**Cer 19:0;O3/24:0**

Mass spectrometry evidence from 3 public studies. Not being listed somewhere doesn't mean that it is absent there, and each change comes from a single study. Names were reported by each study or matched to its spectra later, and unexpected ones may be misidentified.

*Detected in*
* skeletal muscle (Danio rerio)  1 study
* fruit (Fragaria x ananassa)  1 study
* leaf (Lactuca sativa)  1 study
* fruit (Malus domestica)  1 study
* liver (Mus musculus)  1 study
* leaf (Ocimum basilicum)  1 study